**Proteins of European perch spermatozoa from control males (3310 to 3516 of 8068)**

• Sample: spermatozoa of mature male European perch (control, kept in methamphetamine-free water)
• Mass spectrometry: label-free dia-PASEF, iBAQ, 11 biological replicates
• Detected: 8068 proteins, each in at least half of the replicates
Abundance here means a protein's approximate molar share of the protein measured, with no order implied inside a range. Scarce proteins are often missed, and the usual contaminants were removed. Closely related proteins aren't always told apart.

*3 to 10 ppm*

| Gene | Name |
| --- | --- |
| dis3l2 | DIS3-like exonuclease 2 |
| EPR50_G00001400 | non-specific serine/threonine protein kinase |
| EPR50_G00004530 | Lysine--tRNA ligase |
| EPR50_G00004940 | Prolyl 3-hydroxylase OGFOD1 |
| EPR50_G00005210 | Diphosphomevalonate decarboxylase |
| EPR50_G00008750 | Protein kinase domain-containing protein |
| EPR50_G00009080 | Carboxylic ester hydrolase |
| EPR50_G00009130 | Uncharacterized protein |
| EPR50_G00012740 | Poly(A)-specific ribonuclease PARN |
| EPR50_G00012770 | Spindle assembly checkpoint component MAD1 |
| EPR50_G00013570 | IF rod domain-containing protein |
| EPR50_G00014270 | ENTH domain-containing protein |
| EPR50_G00014690 | Uncharacterized protein |
| EPR50_G00018370 | PWWP domain-containing protein |
| EPR50_G00020380 | Neurogenic mastermind-like N-terminal domain-containing protein |
| EPR50_G00020480 | Tc1-like transposase DDE domain-containing protein |
| EPR50_G00021550 | Heart- and neural crest derivatives-expressed protein 2 |
| EPR50_G00025620 | PPM-type phosphatase domain-containing protein |
| EPR50_G00026020 | Rho guanine nucleotide exchange factor 12 |
| EPR50_G00026530 | Frizzled-4 |
| EPR50_G00026790 | Peptidase metallopeptidase domain-containing protein |
| EPR50_G00029460 | PH domain-containing protein |
| EPR50_G00032870 | Potassium channel voltage dependent KCNQ C-terminal domain-containing protein |
| EPR50_G00034280 | Uncharacterized protein |
| EPR50_G00035100 | PX domain-containing protein |
| EPR50_G00036010 | Plectin/eS10 N-terminal domain-containing protein |
| EPR50_G00036260 | Apoptosis facilitator Bcl-2-like protein 14 |
| EPR50_G00040770 | PX domain-containing protein |
| EPR50_G00043940 | CP-type G domain-containing protein |
| EPR50_G00048730 | IRS-type PTB domain-containing protein |
| EPR50_G00052380 | Sema domain-containing protein |
| EPR50_G00055940 | Protein kinase domain-containing protein |
| EPR50_G00060030 | Glucocorticoid-induced transcript 1 protein |
| EPR50_G00061990 | Ig-like domain-containing protein |
| EPR50_G00063680 | Protein tweety homolog |
| EPR50_G00065290 | C2H2-type domain-containing protein |
| EPR50_G00067710 | SOGA 1/2-like coiled-coil domain-containing protein |
| EPR50_G00083470 | adenosine deaminase |
| EPR50_G00083680 | fructose-2,6-bisphosphate 2-phosphatase |
| EPR50_G00085300 | Uncharacterized protein |
| EPR50_G00086180 | Uncharacterized protein |
| EPR50_G00086550 | Homeobox domain-containing protein |
| EPR50_G00091900 | RING-type domain-containing protein |
| EPR50_G00092210 | Palmitoyltransferase |
| EPR50_G00093280 | Carbohydrate sulfotransferase |
| EPR50_G00103800 | Alpha-2-macroglobulin bait region domain-containing protein |
| EPR50_G00104860 | Rho guanine nucleotide exchange factor (GEF) 37 |
| EPR50_G00105440 | Kelch-like protein 3 |
| EPR50_G00105570 | Uncharacterized protein |
| EPR50_G00108350 | PDZ domain-containing protein |
| EPR50_G00109530 | LRRCT domain-containing protein |
| EPR50_G00111370 | Centrosome and spindle pole-associated protein 1-like |
| EPR50_G00119400 | BRCT domain-containing protein |
| EPR50_G00120430 | Protein kinase domain-containing protein |
| EPR50_G00124720 | Cation-transporting ATPase |
| EPR50_G00125480 | Alanine--glyoxylate aminotransferase |
| EPR50_G00128200 | LRRCT domain-containing protein |
| EPR50_G00128320 | Glycosyl transferase family 25 domain-containing protein |
| EPR50_G00133790 | Hypoxia up-regulated protein 1 |
| EPR50_G00134430 | USP domain-containing protein |
| EPR50_G00134700 | Cytoskeleton-associated protein 2 C-terminal domain-containing protein |
| EPR50_G00142930 | Alpha-1,3-glucosyltransferase |
| EPR50_G00148890 | Leucine-rich repeat-containing protein 14 |
| EPR50_G00149210 | MYND-type domain-containing protein |
| EPR50_G00149810 | Uncharacterized protein |
| EPR50_G00157430 | Protein Z, vitamin K-dependent plasma glycoprotein a |
| EPR50_G00159120 | DNA (cytosine-5)-methyltransferase |
| EPR50_G00162260 | C2H2-type domain-containing protein |
| EPR50_G00165460 | AU RNA binding protein/enoyl-CoA hydratase |
| EPR50_G00165930 | NAD kinase 2, mitochondrial |
| EPR50_G00169040 | RRM domain-containing protein |
| EPR50_G00169620 | RGS domain-containing protein |
| EPR50_G00174060 | Fibrillin |
| EPR50_G00175250 | Aldose 1-epimerase |
| EPR50_G00175460 | Heat shock 70 kDa protein 12A |
| EPR50_G00176650 | PDZ domain-containing protein |
| EPR50_G00178390 | Uncharacterized protein |
| EPR50_G00178950 | Ig-like domain-containing protein |
| EPR50_G00181380 | Protein FAM161A |
| EPR50_G00184140 | DNA helicase MCM9 |
| EPR50_G00195530 | CARD domain-containing protein |
| EPR50_G00200880 | F-box domain-containing protein |
| EPR50_G00203170 | Coiled-coil domain-containing protein 9B |
| EPR50_G00203680 | Latent-transforming growth factor beta-binding protein 2 |
| EPR50_G00208750 | Caspase recruitment domain-containing protein |
| EPR50_G00216740 | TNRC6 PABC binding domain-containing protein |
| EPR50_G00219290 | Collagen IV NC1 domain-containing protein |
| EPR50_G00224560 | Spindle and centriole-associated protein 1 |
| EPR50_G00232790 | HMG box domain-containing protein |
| EPR50_G00233230 | Optineurin |
| EPR50_G00235380 | IQ calmodulin-binding motif-containing protein 1 |
| EPR50_G00236290 | Fibrillar collagen NC1 domain-containing protein |
| EPR50_G00236360 | Uncharacterized protein |
| EPR50_G00239060 | Uncharacterized protein |
| gh | Somatotropin |
| PA2G4 | Proliferation-associated protein 2g4 |
| PFLUV_G00004180 | Nondiscriminating glutamyl-tRNA synthetase EARS2, mitochondrial |
| PFLUV_G00010240 | PRELI/MSF1 domain-containing protein |
| PFLUV_G00015440 | NACHT domain-containing protein |
| PFLUV_G00019310 | PNK FHA domain-containing protein |
| PFLUV_G00020950 | RanBP2-type domain-containing protein |
| PFLUV_G00028690 | Major intrinsically disordered Notch2-binding receptor 1-like C-terminal domain-containing protein |
| PFLUV_G00030430 | Ig-like domain-containing protein |
| PFLUV_G00032010 | Tripartite motif-containing protein 66 |
| PFLUV_G00034070 | ELYS-like domain-containing protein |
| PFLUV_G00036220 | Vacuolar protein sorting-associated protein 33B |
| PFLUV_G00040270 | Protein transport protein SEC61 subunit alpha |
| PFLUV_G00045350 | Ca2+-dependent activator protein for secretion b |
| PFLUV_G00050520 | C3H1-type domain-containing protein |
| PFLUV_G00053230 | Family with sequence similarity 120C |
| PFLUV_G00054590 | Diacylglycerol kinase |
| PFLUV_G00056150 | NAC-A/B domain-containing protein |
| PFLUV_G00056950 | Fibromodulin |
| PFLUV_G00057830 | LRRNT domain-containing protein |
| PFLUV_G00060560 | ERBB receptor feedback inhibitor 1 |
| PFLUV_G00062930 | C2H2-type domain-containing protein |
| PFLUV_G00064970 | Coiled-coil domain-containing protein 157 |
| PFLUV_G00068390 | ATP-dependent RNA helicase |
| PFLUV_G00069820 | DDHD domain-containing protein |
| PFLUV_G00071100 | BRI3-binding protein |
| PFLUV_G00082560 | leucine--tRNA ligase |
| PFLUV_G00085350 | Small conductance calcium-activated potassium channel protein 3 |
| PFLUV_G00085840 | U4/U6 small nuclear ribonucleoprotein Prp31 |
| PFLUV_G00085910 | PCI domain-containing protein |
| PFLUV_G00090640 | Fibrillar collagen NC1 domain-containing protein |
| PFLUV_G00098920 | Protein regulator of cytokinesis 1 |
| PFLUV_G00099450 | Uncharacterized protein |
| PFLUV_G00101100 | Ras-associating domain-containing protein |
| PFLUV_G00103870 | Acylglycerol kinase, mitochondrial |
| PFLUV_G00105460 | Adenomatous polyposis coli protein basic domain-containing protein |
| PFLUV_G00111240 | Transforming growth factor beta-1-induced transcript 1 protein |
| PFLUV_G00119930 | Histone RNA hairpin-binding protein RNA-binding domain-containing protein |
| PFLUV_G00125050 | TAFII55 protein conserved region domain-containing protein |
| PFLUV_G00127060 | GTPase activating protein (SH3 domain) binding protein 1 |
| PFLUV_G00129870 | Exocyst complex component 3 |
| PFLUV_G00130410 | inositol-phosphate phosphatase |
| PFLUV_G00134720 | Outer dense fiber protein 2-like |
| PFLUV_G00136330 | THAP-type domain-containing protein |
| PFLUV_G00139490 | dipeptidyl-peptidase IV |
| PFLUV_G00142630 | Cyclin-like domain-containing protein |
| PFLUV_G00146060 | Glycogen synthase kinase-3 beta |
| PFLUV_G00151200 | Spondin-like TSP1 domain-containing protein |
| PFLUV_G00154690 | C2H2-type domain-containing protein |
| PFLUV_G00155020 | Elongator complex protein 2 |
| PFLUV_G00156980 | [histone H3]-lysine(4) N-methyltransferase |
| PFLUV_G00159440 | Kinesin motor domain-containing protein |
| PFLUV_G00161530 | Nuclease HARBI1 |
| PFLUV_G00168890 | non-specific serine/threonine protein kinase |
| PFLUV_G00169090 | Fibrinogen alpha/beta/gamma chain coiled coil domain-containing protein |
| PFLUV_G00171840 | PWWP domain-containing protein |
| PFLUV_G00173390 | Inward rectifier potassium channel C-terminal domain-containing protein |
| PFLUV_G00174030 | AIG1-type G domain-containing protein |
| PFLUV_G00177660 | ENTH domain-containing protein |
| PFLUV_G00180500 | Uncharacterized protein |
| PFLUV_G00182490 | SR-related CTD-associated factor 1 |
| PFLUV_G00184380 | IF rod domain-containing protein |
| PFLUV_G00185080 | Integrase catalytic domain-containing protein |
| PFLUV_G00185900 | CxC3 like cysteine cluster domain-containing protein |
| PFLUV_G00189200 | SEC24 homolog A, COPII coat complex component |
| PFLUV_G00193770 | Mitochondrial brown fat uncoupling protein 1 |
| PFLUV_G00193870 | Plastin-3 |
| PFLUV_G00193980 | Membrane-organizing extension spike protein |
| PFLUV_G00194430 | Gamma-aminobutyric acid receptor subunit beta-4 |
| PFLUV_G00195150 | Protein kinase domain-containing protein |
| PFLUV_G00195740 | interstitial collagenase |
| PFLUV_G00197930 | Protein kinase domain-containing protein |
| PFLUV_G00198440 | One cut domain family member |
| PFLUV_G00204030 | Laminin G domain-containing protein |
| PFLUV_G00213850 | Protein SERAC1 |
| PFLUV_G00217180 | Protein arginine methyltransferase NDUFAF7 |
| PFLUV_G00217750 | G domain-containing protein |
| PFLUV_G00218730 | Cullin family profile domain-containing protein |
| PFLUV_G00218940 | Myosin tail domain-containing protein |
| PFLUV_G00219700 | Cytochrome P450 26C1 |
| PFLUV_G00220030 | Intersectin-1 |
| PFLUV_G00221280 | ABC transporter domain-containing protein |
| PFLUV_G00224290 | Adhesion G protein-coupled receptor B3 |
| PFLUV_G00228420 | protein-histidine N-methyltransferase |
| PFLUV_G00230520 | SNF2 histone linker PHD RING helicase |
| PFLUV_G00231030 | Kinesin motor domain-containing protein |
| PFLUV_G00231610 | RAB GTPase activating protein 1-like 2 |
| PFLUV_G00231900 | Tyrosine-protein kinase |
| PFLUV_G00233980 | FAM161 centrosomal protein B |
| PFLUV_G00234840 | FHA domain-containing protein |
| PFLUV_G00239120 | Uncharacterized protein |
| PFLUV_G00239200 | Chromo domain-containing protein |
| PFLUV_G00239480 | Uncharacterized protein |
| PFLUV_G00239790 | SRC kinase signaling inhibitor 1 |
| PFLUV_G00244420 | Conserved oligomeric Golgi complex subunit 7 |
| PFLUV_G00244470 | Ankyrin repeat and fibronectin type-III domain-containing protein 1-like |
| PFLUV_G00245370 | histone acetyltransferase |
| PFLUV_G00247020 | HMG box domain-containing protein |
| PFLUV_G00255430 | Large ribosomal subunit protein uL30 |
| PFLUV_G00257830 | Protein kinase domain-containing protein |
| PFLUV_G00258010 | non-specific serine/threonine protein kinase |
| PFLUV_G00259930 | Actin-related protein 3B |
| PFLUV_G00261480 | protein-tyrosine-phosphatase |
| PFLUV_G00263000 | 40S ribosomal protein S16 |
| PFLUV_G00264440 | 5-(N(7)-methylguanosine 5-triphospho)-[mRNA] hydrolase |
| PFLUV_G00264900 | C2H2-type domain-containing protein |
| PFLUV_G00264930 | WH2 domain-containing protein |
| PFLUV_G00267560 | DnaJ homolog subfamily C member 2 |
| PFLUV_G00267820 | Carbohydrate sulfotransferase |
| PFLUV_G00269770 | IF rod domain-containing protein |
| PFLUV_G00270600 | LIM zinc-binding domain-containing protein |
| PFLUV_G00273600 | IF rod domain-containing protein |
| PFLUV_G00274000 | Prospero domain-containing protein |